# STK25 Serine/threonine-protein kinase 25 in Homo sapiens

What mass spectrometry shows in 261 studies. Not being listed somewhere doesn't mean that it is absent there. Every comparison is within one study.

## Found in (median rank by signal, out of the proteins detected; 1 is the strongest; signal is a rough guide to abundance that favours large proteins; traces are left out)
- soleus muscle | no. 140 of 5800 (1 study)
- C-33 A cells | no. 720 of 1400 (1 study)
- LPS141 cells | no. 1600 of 6600 (1 study)
- leukemic stem/progenitor cells | no. 1800 of 7800 (1 study)
- mobilized peripheral blood CD34+ cells | no. 2100 of 8300 (1 study)
- iPSC-derived neural stem cells | no. 900 of 1500 (1 study)
- temporal cortex | no. 1700 of 5300 (1 study)
- patient-derived tumoroids | no. 2100 of 6600 (1 study)
- RC-K8 cells | no. 2200 of 7800 (1 study)
- HepaRG cells | no. 1200 of 2000 (1 study)
- SEM cells | no. 2300 of 8100 (1 study)
- endothelial colony forming cells | no. 2400 of 8300 (1 study)
- HFFF2 cells | no. 2200 of 6700 (1 study)
- lymphoma cell lines | no. 2500 of 9100 (1 study)
- iPSC-derived neural stem cells (Homo sapiens with Dengue virus) | no. 1000 of 1500 (1 study)
- Caki-1 cells | no. 1300 of 2200 (1 study)
- endometrium | no. 1800 of 4000 (1 study)
- DLD-1 cells | no. 2700 of 9300 (2 studies, 2100 to 3300)
- SK-MEL-2 cells | no. 2300 of 6600 (1 study)
- HFFF2 cells (Homo sapiens with Human betaherpesvirus 5) | no. 2400 of 6800 (1 study)
- T24 cells | no. 2500 of 7700 (2 studies, 2500 to 2600)
- differentiated neural progenitor cells | no. 2300 of 5900 (1 study)
- MCF7 cells | no. 2400 of 6400 (11 studies, middle half 1700 to 4400)
- PSN1 cells | no. 2800 of 8900 (1 study)
- dermal microvascular endothelial cells | no. 2400 of 6700 (2 studies, 2200 to 2700)
- breast tumor | no. 2100 of 4700 (2 studies, 1000 to 3200)
- B cells | no. 2100 of 4900 (2 studies, 1500 to 2800)
- A2780 cells | no. 2100 of 4800 (2 studies, 680 to 3600)
- prostate cancer cells | no. 3100 of 9600 (1 study)
- kidney tubular epithelial cells | no. 3000 of 9200 (1 study)
- anus | no. 1600 of 2600 (1 study)
- placenta | no. 1600 of 2500 (1 study)
- HMC3 cells | no. 2900 of 8200 (1 study)
- osteoblasts | no. 2800 of 7100 (1 study)
- cancer-associated fibroblasts | no. 2800 of 6700 (2 studies, 2200 to 3400)
- gingival fibroblasts (Homo sapiens with Human alphaherpesvirus 1) | no. 2500 of 5200 (1 study)
- blood outgrowth endothelial cells | no. 3200 of 8300 (1 study)
- trophectoderm-like cells | no. 3300 of 8600 (1 study)
- dermal lymphatic endothelial cells | no. 2400 of 4600 (1 study)
- coronary artery endothelial cells | no. 2100 of 3400 (2 studies, 1400 to 2700)
- bone marrow mesenchymal stem cells | no. 3100 of 7100 (1 study)
- pancreatic islets | no. 3100 of 6900 (1 study)
- BT-474 cells | no. 3300 of 8000 (2 studies, 3200 to 3400)
- dermal fibroblasts | no. 2900 of 5800 (6 studies, 1900 to 4700)
- coronary artery smooth muscle cells | no. 2400 of 4000 (1 study)
- cardiac endothelial cells | no. 3400 of 8400 (1 study)
- thoracic aorta | no. 3100 of 6800 (1 study)
- ARPE-19 cells | no. 3400 of 8300 (1 study)
- aortic endothelial cells | no. 2900 of 6100 (2 studies, 1800 to 4100)
- PANC-1 cells | no. 3400 of 7800 (3 studies, 2600 to 5000)
- keratinocytes | no. 2700 of 4900 (1 study)
- limbal epithelial stem cells | no. 2500 of 4100 (1 study)
- H1299 cells | no. 3400 of 7500 (2 studies, 2700 to 4100)
- BE(2)-C cells | no. 3400 of 7400 (1 study)
- umbilical vein endothelial cells | no. 3000 of 5900 (3 studies, 2800 to 3900)
- mesangial cells | no. 3300 of 6800 (1 study)
- lung endothelial cells | no. 3700 of 8500 (1 study)
- SH-SY5Y cells | no. 3600 of 8400 (5 studies, 3500 to 6000)
- endothelial cells | no. 2600 of 4300 (1 study)
- HFFF-TERT fibroblasts | no. 3300 of 6900 (2 studies, 2400 to 4300)
- HepG2 cells | no. 3600 of 8200 (7 studies, 2200 to 5600)
- HFFF-TERT fibroblasts (Homo sapiens with Vaccinia virus) | no. 3400 of 6900 (2 studies, 2400 to 4300)
- temporal lobe | no. 2500 of 3800 (1 study)
- MDA-MB-231 cells | no. 3700 of 8500 (6 studies, 2300 to 5200)
- prefrontal cortex | no. 3800 of 8500 (1 study)
- THP-1 cells | no. 3200 of 6100 (3 studies, 1500 to 3700)
- HUVEC | no. 3800 of 8500 (3 studies, 2200 to 4200)
- MCF10A cells | no. 3500 of 7400 (3 studies, 2900 to 4800)
- kidney endothelial cells | no. 3800 of 8500 (1 study)
- osteosarcoma cells | no. 3500 of 7100 (1 study)
- liver spheroids | no. 3200 of 5900 (1 study)
- NB1 cells | no. 3900 of 8300 (2 studies, 3300 to 4400)
- 1321N1 cells | no. 4400 of 11000 (1 study)
- liver endothelial cells | no. 3900 of 8400 (1 study)
- HCT116 cells | no. 3600 of 7200 (5 studies, 1300 to 5500)
- EGI-1 cells | no. 3200 of 5800 (1 study)
- Jurkat cells | no. 4000 of 8800 (2 studies, 2200 to 5800)
- fibroblasts (Homo sapiens with Murine respirovirus) | no. 3700 of 7300 (1 study)
- SW480 cells | no. 3600 of 7200 (2 studies, 3500 to 3700)
- liver sinusoidal endothelial cells | no. 3600 of 6800 (1 study)
- exocrine pancreas | no. 3600 of 6700 (1 study)
- low-grade serous ovarian carcinoma cell lines | no. 3200 of 5500 (1 study)
- brain endothelial cells | no. 4000 of 8500 (1 study)
- AC16 cells (Homo sapiens with Severe acute respiratory syndrome coronavirus 2) | no. 2900 of 4400 (1 study)
- LNCaP AI cells | no. 3600 of 6700 (1 study)
- HK-2 cells (Homo sapiens with Severe acute respiratory syndrome coronavirus 2) | no. 2900 of 4300 (1 study)
- HEK293T cells | no. 3800 of 7700 (12 studies, middle half 3500 to 4400)
- giant cell tumor of bone cells | no. 3700 of 7000 (1 study)
- brain | no. 3100 of 5100 (2 studies, 2600 to 3600)
- MIA PaCa-2 cells | no. 4200 of 8600 (1 study)
- lung | no. 4500 of 9800 (2 studies, 3800 to 5100)
- LS180 cells | no. 4700 of 11000 (1 study)
- SW1463 cells | no. 4200 of 8600 (1 study)
- granulosa cells | no. 3400 of 5700 (1 study)
- SUM159PT cells | no. 3900 of 7200 (1 study)
- K562 cells | no. 3900 of 7400 (6 studies, 1100 to 4900)
- MRC-5 cells | no. 3500 of 5900 (1 study)
- iPSC-derived neurons | no. 4100 of 8100 (3 studies, 2000 to 4600)
- HEK293 cells | no. 3900 of 7100 (16 studies, middle half 1600 to 4500)
- Ramos cells | no. 3800 of 6800 (1 study)
- embryonic stem cells | no. 4500 of 9300 (2 studies, 2900 to 6000)
- fibroblasts | no. 3900 of 7000 (2 studies, 3700 to 4100)
- valve interstitial cells | no. 4100 of 7600 (1 study)
- iPSC-derived macrophages | no. 4000 of 7200 (2 studies, 2800 to 5200)
- colon organoids | no. 4100 of 7500 (1 study)
- head and neck squamous cell carcinoma tumor | no. 4500 of 9200 (1 study)
- HT-29 cells | no. 4300 of 8300 (4 studies, 2800 to 4700)
- colorectal cancer organoids | no. 3800 of 6400 (1 study)
- PC-3 cells | no. 4200 of 7900 (2 studies, 4100 to 4400)
- monocyte-derived macrophages | no. 3800 of 6300 (2 studies, 3200 to 4400)
- colorectal tumor | no. 4800 of 10000 (1 study)
- MRC-5 cells (Homo sapiens with Simian adenovirus Y25 with Severe acute respiratory syndrome coronavirus 2) | no. 3700 of 5900 (1 study)
- foreskin fibroblasts | no. 4100 of 7200 (1 study)
- cerebral organoids | no. 4100 of 7200 (2 studies, 3300 to 4900)
- lung tumor | no. 3900 of 6600 (2 studies, 3900 to 4000)
- U2OS cells | no. 4200 of 7500 (6 studies, 2900 to 4900)
- SK-MEL-28 cells | no. 5100 of 11000 (1 study)
- proximal tubular epithelial cells | no. 3900 of 6400 (1 study)
- synovial membrane | no. 4100 of 7000 (1 study)
- bone marrow mesenchymal stromal cells | no. 3800 of 5800 (1 study)
- HCCLM3 cells | no. 3800 of 5800 (1 study)
- cancer cell lines | no. 4200 of 6900 (2 studies, 3400 to 4900)
- VCaP cells | no. 4200 of 7100 (1 study)
- 22Rv1 cells | no. 4300 of 7300 (1 study)
- renal proximal tubular epithelial cells (Homo sapiens with BK polyomavirus) | no. 4300 of 7500 (1 study)
- fibroblasts (Homo sapiens with human cytomegalovirus) | no. 4100 of 6600 (1 study)
- OCI-Ly1 cells | no. 4500 of 7900 (1 study)
- LM2 cells | no. 4300 of 7400 (1 study)
- hTERT RPE-1 cells | no. 4500 of 7800 (2 studies, 4100 to 4800)
- VL-17A cells | no. 4000 of 6100 (1 study)
- HFFF-TERT fibroblasts (Homo sapiens with human cytomegalovirus) | no. 3800 of 5800 (1 study)
- T47D cells | no. 4200 of 6900 (1 study)
- iPSC-derived microglia | no. 4200 of 6700 (2 studies, 3600 to 4700)
- renal proximal tubular epithelial cells | no. 4400 of 7500 (1 study)
- transplanted colon organoids | no. 4200 of 6700 (1 study)
- A549 cells | no. 4600 of 8000 (7 studies, 2800 to 6100)
- cholangiocytes | no. 4500 of 7500 (1 study)
- hepatic stellate cells | no. 4100 of 6400 (1 study)
- NCI-H2030 cells | no. 4100 of 6200 (1 study)
- iPSC-derived astrocytes | no. 4300 of 6900 (2 studies, 4300 to 4400)
- Flp-In T-REx 293 cells | no. 4700 of 8300 (1 study)
- colon cancer cells | no. 4100 of 6100 (1 study)
- BT-20 cells | no. 4700 of 8100 (1 study)
- GAMG cells | no. 4300 of 6600 (1 study)
- Ewing sarcoma cells | no. 4500 of 7300 (1 study)
- HAP1 cells | no. 4400 of 7000 (2 studies, 4200 to 4600)
- urothelial cells (Homo sapiens with BK polyomavirus) | no. 4600 of 7500 (1 study)
- LNCaP cells | no. 4300 of 6600 (3 studies, 3900 to 4400)
- K029A cells | no. 4300 of 6600 (1 study)
- urothelial cells | no. 4600 of 7500 (1 study)
- synovial fibroblasts | no. 4100 of 6000 (1 study)
- telencephalic organoids | no. 4100 of 5900 (1 study)
- iPSC-derived neuronal cells | no. 4700 of 7600 (1 study)
- iPSC-derived astrocytes (Homo sapiens with JC polyomavirus) | no. 4700 of 7600 (1 study)
- HFFF-TERT fibroblasts (Homo sapiens with Human betaherpesvirus 5) | no. 4200 of 6200 (1 study)
- iPSC-derived cardiomyocytes | no. 5000 of 8800 (2 studies, 4000 to 6100)
- pericytes (Homo sapiens with Human immunodeficiency virus 1 with Severe acute respiratory syndrome coronavirus 2) | no. 4400 of 6500 (1 study)
- embryoid bodies | no. 5300 of 9500 (1 study)
- skin organoid epidermis | no. 4600 of 7100 (1 study)
- THP-1 macrophages (Homo sapiens with Vaccinia virus) | no. 4700 of 7200 (1 study)
- pericytes (Homo sapiens with Severe acute respiratory syndrome coronavirus 2) | no. 4500 of 6500 (1 study)
- Calu-3 cells (Homo sapiens with Severe acute respiratory syndrome coronavirus 2) | no. 4800 of 7500 (2 studies, 4500 to 5100)
- pericytes | no. 4500 of 6500 (1 study)
- BT-549 cells | no. 4800 of 7200 (2 studies, 4400 to 5100)
- induced pluripotent stem cells | no. 5000 of 8000 (3 studies, 1500 to 5600)
- RKO cells | no. 4800 of 7100 (2 studies, 4700 to 5000)
- placenta barrier model | no. 4800 of 7000 (1 study)
- Flp-In 293 cells | no. 5000 of 7700 (1 study)
- THP-1 macrophages | no. 4900 of 7100 (1 study)
- induced neurons | no. 5000 of 7600 (3 studies, 3700 to 6700)
- TT cells | no. 5200 of 8100 (1 study)
- SK-MEL-147 cells | no. 5200 of 8000 (1 study)
- H441 cells | no. 5100 of 7700 (2 studies, 4900 to 5400)
- mesenchymal stem cells | no. 5100 of 7500 (1 study)
- IMR-90 cells | no. 5100 of 7500 (1 study)
- MM.1S cells | no. 5200 of 7600 (2 studies, 4800 to 5700)
- MCF7 and T47D cells | no. 5200 of 7400 (1 study)
- BLM cells | no. 5300 of 7700 (1 study)
- COR-L24 cells | no. 5600 of 8500 (1 study)
- iPSC-derived dopaminergic neurons | no. 5600 of 8800 (1 study)
- lentoid bodies | no. 5700 of 8700 (1 study)
- JJN-3 cells | no. 5600 of 8400 (1 study)
- NCI-H1975 cells | no. 5500 of 7900 (1 study)
- iPSC-derived neural cells | no. 5600 of 8300 (1 study)
- A549 cells (Homo sapiens with Influenza A virus) | no. 5800 of 8800 (2 studies, 5700 to 5900)
- MDA-MB-468 cells | no. 6700 of 11000 (1 study)
- Merkel cell carcinoma xenograft tumor (Homo sapiens with Mus musculus) | no. 6800 of 11000 (1 study)
- Huh7 cells | no. 6600 of 9800 (3 studies, 5200 to 6800)

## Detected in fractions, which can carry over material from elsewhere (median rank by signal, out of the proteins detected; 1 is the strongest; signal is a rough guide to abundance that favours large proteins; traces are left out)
- urine, extracellular vesicles | no. 370 of 1600 (2 studies, 340 to 400)
- amniotic fluid, extracellular vesicles | no. 730 of 4100 (2 studies, 360 to 1100)
- nasal epithelial cells, mucus | no. 1000 of 4000 (1 study)
- bronchial epithelial cells, mucus | no. 1000 of 4000 (1 study)

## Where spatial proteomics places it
- cytosol | NCI-H1568 cells, NCI-H1975 cells, SGBS adipocytes
- cytoplasm | MRC-5 cells

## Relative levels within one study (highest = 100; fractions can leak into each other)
- HCC1569 cells 100, MCF7 cells 92, LCC2 cells 70, HCC1187 cells 68, down to HCC1937 cells 41
- SUM185PE cells 100, MDA-MB-453 cells 73, HCC2157 cells 72, MDA-MB-231 cells 69, down to HCC1937 cells 36
- foreskin fibroblasts 100, embryonic stem cells 48, embryoid bodies 44
- Hep3B cells 100, HLF cells 88, HLE cells 80, PH5CH hepatocytes 74, down to PLC/PRF/5 cells 11
- Hep3B cells 100, HLF cells 88, HLE cells 81, PH5CH cells 73, down to PLC/PRF/5 cells 11

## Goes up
- 10-week cortical organoids differentiated from human induced pluripotent stem cells vs human induced pluripotent stem cells (UCLiOO017-A-1 line); cortical organoids (IDMA medium) vs undifferentiated iPSCs: quantified only in IDMA organoid (n=3)
- extracellular vesicles from human HEK-293T cells; TSPAN2 overexpression vs CD63 overexpression: 1.8× (n=3)
- human HEK293T cells; FOXRED1 knockout vs wild type: 1.7× (n=3)
- human HEK293T cells; NDUFA8 knockout vs wild type: 1.9× (n=3)
- human iPSC-derived cells carrying doxycycline-inducible NGN2, cultured feeder-free; day 7 of neuronal induction vs undifferentiated iPSCs: 3.6× (n=3)
- human iPSC-derived cells carrying doxycycline-inducible NGN2, cultured feeder-free; day 14 of neuronal induction vs undifferentiated iPSCs: 3.2× (n=3)
- human induced pluripotent stem cells differentiated into keratinocytes in culture; day 17 of differentiation vs day 0: 1.6× (n=5)
- human Ff-I01 iPSCs differentiated into hepatocyte-like cells in 2D culture; day 21 of differentiation vs day 0 iPSCs: 1.9× (n=3)
- human MCF-7 breast cancer cells FACS-sorted from 3D spheroids; co-culture with neural progenitor cells vs spheroids alone: 1.3× (n=4)
- human MDA-MB-231 breast cancer cells; palbociclib (7 days) vs DMSO, in serum-containing medium: 1.3× (n=2)
- human MDA-MB-231 breast cancer cells; palbociclib (7 days) vs DMSO, serum-free medium for the last 24 h: 1.3× (n=3)
- primary human myotubes differentiated in culture from skeletal muscle myoblasts in serum-free medium; IGF1 supplementation vs none, day 3 of differentiation: 1.9× (n=4)
- human PC3 prostate cancer cells vs human RWPE-1 benign prostate epithelial cells; PC3 prostate cancer cells vs benign RWPE-1 cells, both in MEM: 1.6× (n=3)
- human ReNcell neural stem cells differentiated into neurons; day 18 vs day 0 of neuronal induction, 3D culture: 1.3× (n=2)
- human WI-38 fibroblast cells; aging vs control: 1.6×

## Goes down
- primary B cells isolated from human peripheral blood and cultured; EBV infection (4 days) vs uninfected: 1.3× (n=3)
- primary B cells isolated from human peripheral blood and cultured; EBV infection (7 days) vs uninfected: 1.5× (n=3)
- primary B cells isolated from human peripheral blood and cultured; EBV infection (14 days) vs uninfected: 1.5× (n=3)
- primary B cells isolated from human peripheral blood and cultured; EBV infection (28 days) vs uninfected: 1.7× (n=3)
- human HCT116 colorectal cancer cells; BRG1 knockout after 8 months vs early time point: 1.3× (n=2)
- human HEK293 cells; BI03058451 (1 µM, 24 h) vs DMSO: 2× (n=3)
- human HEK293 cells; cycloheximide (100 µg/ml, 24 h) vs DMSO: 1.9× (n=3)
- human HEK293 cells; CC-885 (1 µM, 24 h) vs DMSO: 1.9× (n=3)
- human HEK cells with inducible His-tagged SPG7; doxycycline-induced SPG7 E409Q vs uninduced (DMSO): 1.7× (n=5)
- H9 human embryonic stem cells differentiating into induced neurons by NGN2 induction; day 1 vs day 0 of neuronal differentiation: 1.4× (n=2)
- H9 human embryonic stem cells differentiating into induced neurons by NGN2 induction; day 2 vs day 0 of neuronal differentiation: 1.6× (n=2)
- H9 human embryonic stem cells differentiating into induced neurons by NGN2 induction; day 4 vs day 0 of neuronal differentiation: 2.1× (n=2)
- H9 human embryonic stem cells differentiating into induced neurons by NGN2 induction; day 6 vs day 0 of neuronal differentiation: 2.2× (n=2); this study has 3 more such comparisons
- human induced pluripotent stem cells 201B7 vs human dermal fibroblasts HDF1388 in culture; iPSC 201B7 vs parental dermal fibroblasts: 2.4× (n=3)
- small extracellular vesicles from the supernatant of human iPSC-derived astrocytes; JC polyomavirus infection (day 21) vs mock infection: 1.8× (n=4)
- human KOLF2.1J iPSCs differentiated into neurons in culture; day 7 of neuronal differentiation vs undifferentiated iPSCs: 1.6× (n=5)
- human KOLF2.1J iPSCs differentiated into neurons in culture; day 10 of neuronal differentiation vs undifferentiated iPSCs: 1.6× (n=5)
- human KOLF2.1J iPSCs differentiated into neurons in culture; day 14 of neuronal differentiation vs undifferentiated iPSCs: 1.6× (n=5)
- human KOLF2.1J iPSCs differentiated into neurons in culture; day 21 of neuronal differentiation vs undifferentiated iPSCs: 1.7× (n=5)
- human KOLF2.1J iPSCs differentiated into neurons in culture; day 28 of neuronal differentiation vs undifferentiated iPSCs: 1.7× (n=5)
- human Ff-I01 iPSCs differentiated into hepatocyte-like cells in 2D culture; day 13 of differentiation vs day 0 iPSCs: 1.5× (n=3)
- human K029A melanoma cells; chronic BRAF-inhibitor resistant vs parental, both DMSO-treated: 2.3× (n=3)
- human LNCaP cells; compound T (48 h) vs DMSO: 1.9× (n=3)
- extracellular vesicles secreted by human MOLM-14 acute myeloid leukemia cells; 100 nM crenolanib vs DMSO control: 1.6× (n=3)
- extracellular vesicles secreted by human MOLM-14 acute myeloid leukemia cells; 10 nM crenolanib plus 50 nM HPI-1 vs DMSO control: 1.7× (n=3)
- primary human myotubes differentiated in culture from skeletal muscle myoblasts in serum-free medium; IGF1 supplementation vs none, day 9 of differentiation: 1.7× (n=4)
- human NCI-H660 cells; compound T (48 h) vs DMSO: 1.7× (n=3)
- human PaTu-8902 pancreatic cancer cells; 500 nM brequinar (7 days) vs DMSO: 1.4× (n=3)
- human PaTu-8902 pancreatic cancer cells; 5 uM brequinar (7 days) vs DMSO: 1.8× (n=3)
- human U251 glioblastoma cells under continuous temozolomide treatment; temozolomide for 3 days vs untreated: 1.6× (n=5)
- human U251 glioblastoma cells under continuous temozolomide treatment; temozolomide for 10 days vs untreated: 1.9× (n=5)
- tissue-engineered human veins; reconditioning with whole blood vs decellularized: 1.4× (n=15)

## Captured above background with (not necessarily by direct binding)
- XO44 kinase-probe pull-downs from human HEK293T cells; XO44 probe vs no probe: 6.8× (n=2)
- streptavidin pull-downs of APEX2-biotinylated proteins from human HEK293T cells; lysosomal APEX2 (LAMP1) vs cytosolic APEX2 (NES): 2.8× (n=3)
- Strep-Tactin pull-downs from human HEK293T cells; AKAP2 pull-down vs empty vector pull-down: quantified only in AKAP2 bait (n=3)
- XO44 probe pull-downs from human MV4-11 cells; XO44 probe vs no probe: quantified only in Probe only (n=2)
- streptavidin pull-downs from human RPE1 cells; XO44 probe vs DMSO without probe: quantified only in RPE1 XO44 (n=2)

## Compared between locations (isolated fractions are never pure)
- Homo sapiens; blood outgrowth endothelial cells vs umbilical vein endothelial cells, both untreated: 1.6× higher (n=3)
- Homo sapiens; foreskin fibroblasts vs H9 embryonic stem cells: 1.8× higher (n=3)
- Homo sapiens; foreskin fibroblasts vs HS980 embryonic stem cells: 2.1× higher (n=3)
- Homo sapiens; liver sinusoidal endothelial cells vs hepatocytes: 5.9× higher (n=3)

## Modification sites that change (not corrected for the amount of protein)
- S231 phosphorylation (O00506): human A549-ACE2 cells; SARS-CoV-2 infection (24 h) vs mock: 1.9× higher (n=3)